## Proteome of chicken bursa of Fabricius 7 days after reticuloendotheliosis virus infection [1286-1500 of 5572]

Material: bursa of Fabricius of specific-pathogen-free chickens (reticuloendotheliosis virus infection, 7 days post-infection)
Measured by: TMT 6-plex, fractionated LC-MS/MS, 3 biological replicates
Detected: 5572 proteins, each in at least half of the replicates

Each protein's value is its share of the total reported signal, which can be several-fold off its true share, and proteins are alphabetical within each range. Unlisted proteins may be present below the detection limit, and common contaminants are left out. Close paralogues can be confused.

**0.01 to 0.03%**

| Gene name | Protein name |
| --- | --- |
| A0A3Q2TWP3 | Diaphanous homologue(predicted) |
| A0A3Q2UBQ4 | TPR_REGION domain-containing protein |
| ADAR | Adenosine deaminase RNA specific |
| AGRN | Agrin |
| AKR1D1 | Aldo_ket_red domain-containing protein |
| AKR1E2 | Aldo_ket_red domain-containing protein |
| ANXA1 | Annexin |
| AP3M1 | AP-3 complex subunit mu-1 |
| APEH | Peptidase_S9 domain-containing protein |
| ARF6 | ADP-ribosylation factor 6 |
| ARFGEF2 | ADP ribosylation factor guanine nucleotide exchange factor 2 |
| ARGLU1 | Arginine and glutamate-rich protein 1 |
| B2M | Beta-2-microglobulin |
| BPNT1 | 3(2), 5-bisphosphate nucleotidase 1(predicted) |
| BSG | Basigin |
| C1H11ORF54 | DUF1907 domain-containing protein |
| C4BPA | Complement regulatory membrane protein(predicted) |
| CALM | Calmodulin |
| CAPZA1 | F-actin-capping protein subunit alpha-1 |
| CARD11 | Caspase recruitment domain family member 11(predicted) |
| CBL | E3 ubiquitin-protein ligase CBL |
| CCDC47 | Coiled-coil domain containing 47 |
| CDH13 | Cadherin-13 |
| CDKN2AIP | CDKN2A interacting protein |
| CHMP4B | Charged multivesicular body protein 4b |
| chPKCI | Protein kinase C inhibitor |
| CHTF18 | AAA domain-containing protein |
| CLPX | ATP-dependent Clp protease ATP-binding subunit clpX-like, mitochondrial isoform A(predicted) |
| CNBP | CCHC-type zinc finger nucleic acid binding protein |
| CNN2 | Calponin |
| CPM | Peptidase_M14 domain-containing protein |
| CREBBP | CREB binding protein |
| CRKL | CRK like proto-oncogene, adaptor protein |
| CSNK1A1 | Casein kinase I isoform alpha |
| CSNK2A1 | Casein kinase II subunit alpha |
| CTDP1 | RNA polymerase II subunit A C-terminal domain phosphatase |
| CTSZ | Cathepsin Z |
| dis3l2 | DIS3-like exonuclease 2 |
| DLG1 | Discs large MAGUK scaffold protein 1 |
| DMD | Dystrophin |
| DYNC1LI2 | Dynein light intermediate chain |
| EED | Polycomb protein EED |
| EFEMP1 | EGF containing fibulin extracellular matrix protein 1 |
| EP300 | E1A binding protein p300 |
| EPB41L3 | Erythrocyte membrane protein band 4.1 like 3 |
| ERH | Enhancer of rudimentary homolog |
| ERO1B | Endoplasmic reticulum oxidoreductase 1 beta |
| ESF1 | NUC153 domain-containing protein |
| F1P4X5 | DBC1 domain-containing protein |
| F2 | Prothrombin(predicted) |
| FAAHL | Amidase domain-containing protein |
| FBLN5 | Fibulin 5(predicted) |
| FKBP12 | Peptidylprolyl isomerase |
| FLI1 | Friend leukemia integration 1 transcription factor(predicted) |
| FUBP3 | Far upstream element binding protein 3(predicted) |
| FXR1 | Fragile X mental retardation syndrome-related protein 1 isoform A(predicted) |
| GALNT2 | Polypeptide N-acetylgalactosaminyltransferase |
| GAR1 | H/ACA ribonucleoprotein complex subunit |
| GCLC | Glutamate-cysteine ligase catalytic subunit |
| GGT5 | Gamma-glutamyltransferase 5 |
| GIMAP6 | GTPase IMAP family member 5 |
| GLO1 | Lactoylglutathione lyase |
| GLS2 | ANK_REP_REGION domain-containing protein |
| GOLGA3 | Golgin A3 |
| GOLIM4 | Golgi integral membrane protein 4 |
| GRSF1 | G-rich RNA sequence binding factor 1 |
| GSS | Glutathione synthetase |
| H1-10 | H1 histone family member X |
| H3-I | Histone H3.2 |
| HDAC1 | Histone deacetylase 1 |
| HK2 | Hexokinase2(predicted) |
| HMGCS1 | Hydroxymethylglutaryl-CoA synthase, cytoplasmic |
| HN1L | HN1-like protein(predicted) |
| HSPA14 | Heat shock 70 kDa protein 14 |
| HTATSF1 | HIV-1 Tat specific factor 1 |
| IKZF1 | DNA-binding protein Ikaros |
| ILKAP | ILK associated serine/threonine phosphatase |
| INCENP | Inner centromere protein |
| IQGAP2 | IQ motif containing GTPase activating protein 2(predicted) |
| ITGA4 | Integrin subunit alpha 4 |
| ITGB6 | Integrin beta |
| KDM1A | Lysine-specific histone demethylase |
| LIMD2 | LIM zinc-binding domain-containing protein |
| LMAN2 | Lectin, mannose binding 2 |
| LOC107048987 | Methyltransf_11 domain-containing protein |
| LOC107056600 | Nucleoporin NUP53 |
| LOC107057625 | A-kinase anchoring protein 8 |
| LRCH3 | Leucine rich repeats and calponin homology domain containing 3 |
| LRRC47 | Leucine rich repeat containing 47 |
| MAP2K1 | Protein kinase domain-containing protein |
| MAPK3 | Mitogen-activated protein kinase |
| MARK2 | Non-specific serine/threonine protein kinase |
| MORC4 | CW-type domain-containing protein |
| MPP1 | 55 kDa erythrocyte membrane protein |
| MRTO4 | Ribosome assembly factor mrt4 |
| MTA2 | Metastasis associated 1 family member 2 |
| MTHFD1L | Methylenetetrahydrofolate dehydrogenase (NADP+ dependent) 1 like |
| MTMR1 | Myotubularin related protein 1 |
| NADB-LER3 | NADB-LER3 |
| NANS | AFP-like domain-containing protein |
| NAP1L4 | Nucleosome assembly protein 1-like 4 (Fragment)(predicted) |
| NBAS | Neuroblastoma amplified sequence |
| NDUFA9 | Epimerase domain-containing protein |
| NDUFS2 | NADH:ubiquinone oxidoreductase core subunit S2 |
| NELFA | HDAg domain-containing protein |
| NOL11 | Nucleolar protein 11 |
| NOL6 | Nucleolar protein 6 |
| NRDC | Nardilysin(predicted) |
| NSDHL | NAD(P) dependent steroid dehydrogenase-like |
| NUDCD2 | NudC domain containing 2 |
| NUFIP2 | Nuclear FMR1 interacting protein 2 |
| NUP62 | Nucleoporin 62 |
| NUP88 | Nucleoporin 88 |
| OCIAD2 | OCIA domain containing 1 |
| OGN | Mimecan |
| P09244 | Tubulin beta-7 chain |
| P4HA1 | Prolyl 4-hydroxylase subunit alpha-1 |
| PABPN1 | RRM domain-containing protein |
| PAF1 | PAF1 homolog, Paf1/RNA polymerase II complex component |
| PARN | R3H domain-containing protein |
| PCM1 | Pericentriolar material 1 protein |
| PDHX | Dihydrolipoamide acetyltransferase component of pyruvate dehydrogenase complex |
| PDLIM4 | PDZ and LIM domain protein 4 |
| PDLIM5 | PDZ and LIM domain 5(predicted) |
| PELO | Protein pelota homolog |
| PGM3 | Phosphoacetylglucosamine mutase |
| PHF3 | PHD finger protein 3 |
| PHF6 | PHD finger protein 6 |
| PKN2 | Protein kinase N2 |
| PKP2 | Plakophilin 2 |
| PLD4 | Phospholipase D family member 4 |
| PLK1 | Serine/threonine-protein kinase PLK |
| PLOD1 | Procollagen-lysine,2-oxoglutarate 5-dioxygenase 1 |
| PLS3 | Plastin 3(predicted) |
| PLXNA1 | Plexin A1 |
| POLDIP2 | ApaG domain-containing protein |
| POLR1B | DNA-directed RNA polymerase subunit beta |
| PPAT | Amidophosphoribosyltransferase |
| PPP2R2A | Serine/threonine-protein phosphatase 2A 55 kDa regulatory subunit B |
| PRKDC | DNA-dependent protein kinase catalytic subunit |
| PRPF38B | Pre-mRNA-splicing factor 38B |
| PSMA7 | Proteasome subunit alpha type-7 |
| PSMD9 | PDZ domain-containing protein |
| PTK2 | Focal adhesion kinase 1 |
| PYGB | Alpha-1,4 glucan phosphorylase |
| PYM1 | PYM homolog 1, exon junction complex associated factor |
| QDPR | Quinoid dihydropteridine reductase(predicted) |
| RAB3GAP1 | RAB3 GTPase activating protein catalytic subunit 1 |
| RABGAP1 | RAB GTPase activating protein 1 |
| RAD50 | Zinc-hook domain-containing protein |
| RAP1A | RAP1A, member of RAS oncogene family(predicted) |
| RASSF2 | Ras association domain family member 2(predicted) |
| RCOR1 | REST corepressor 1 |
| RHOC | Rho-related GTP-binding protein RhoC |
| RNF20 | E3 ubiquitin-protein ligase BRE1A |
| RNF213 | Ring finger protein 213 |
| RP11-529K1.3 | ATP-dependent RNA helicase DDX19A(predicted) |
| RPF2 | Ribosome production factor 2 homolog |
| RPL35A | 60S ribosomal protein L35a(predicted) |
| RPRD2 | CID domain-containing protein |
| RPS15A | Ribosomal protein S15a |
| RSF1 | Remodeling and spacing factor 1 |
| SDF2L1 | Stromal cell derived factor 2 like 1 |
| SDHB | Succinate dehydrogenase [ubiquinone] iron-sulfur subunit, mitochondrial |
| SEC61B | Protein transport protein Sec61 subunit beta |
| SEPT5 | Septin-type G domain-containing protein |
| SERPINB6 | SERPIN domain-containing protein |
| SERPINE2 | SERPIN domain-containing protein |
| SLC12A2 | Solute carrier family 12 member 2 |
| SLC25A11 | Solute carrier family 25 member 11 |
| SLC25A4 | Solute carrier family 25 member 4(predicted) |
| SLC25A5 | Solute carrier family 25 member 5 |
| SMG6 | SMG6 nonsense mediated mRNA decay factor |
| STOM | Stomatin |
| STT3B | STT3 oligosaccharyltransferase complex catalytic subunit B(predicted) |
| SUB1 | Activated RNA polymerase II transcriptional coactivator p15 |
| SUCLG2 | Succinate--CoA ligase |
| SYNRG | Synergin gamma |
| TAF15 | TATA-box binding protein associated factor 15 |
| TARDBP | TAR DNA-binding protein 43 |
| TBC1D15 | Rab-GAP TBC domain-containing protein |
| TBCC | Tubulin folding cofactor C |
| TBL1X | F-box-like/WD repeat-containing protein TBL1X (Fragment)(predicted) |
| TCEB1 | Skp1_POZ domain-containing protein |
| TFG | Trafficking from ER to golgi regulator |
| TMED10 | GOLD domain-containing protein |
| TMED2 | GOLD domain-containing protein |
| TMED7 | GOLD domain-containing protein |
| TOPBP1 | DNA topoisomerase II binding protein 1 |
| TPX2 | Restricted expression proliferation associated protein-100(predicted) |
| TRIM39.2 | Tripartite motif protein 39 |
| TRIM7.2 | Tripartite motif protein 7 |
| TRMT1L | tRNA methyltransferase 1 like |
| TXLNA | Taxilin alpha |
| UBA52 | Ubiquitin-60S ribosomal protein L40 |
| UBA6 | Ubiquitin like modifier activating enzyme 6 |
| UBE2K | Ubiquitin-conjugating enzyme E2 K(predicted) |
| UBE2M | Ubiquitin conjugating enzyme E2 M |
| UMPS | OMPdecase domain-containing protein |
| UTP14A | U3 small nucleolar RNA-associated protein 14-like protein A (Fragment)(predicted) |
| UTP4 | UTP4 small subunit processome component |
| UTRN | Utrophin |
| VPS13A | Vacuolar protein sorting 13 homolog A(predicted) |
| VPS13C | Vacuolar protein sorting 13 homolog C |
| VTA1 | Vesicle trafficking 1 |
| WDR37 | WD repeat domain 37 |
| WEE1 | Wee1-like protein kinase |
| YME1L1 | AAA domain-containing protein |
| YWHAB | 14-3-3 protein beta/alpha |
| YY2 | YY1 transcription factor(predicted) |
| ZC3H13 | Zinc finger CCCH-type containing 13 |
| ZC3HAV1 | Zinc finger CCCH-type antiviral protein 1(predicted) |
| ZFR2 | DZF domain-containing protein |
| ZNF598 | Zinc finger protein 598 |
| ZRANB2 | Zinc finger Ran-binding domain-containing protein 2 |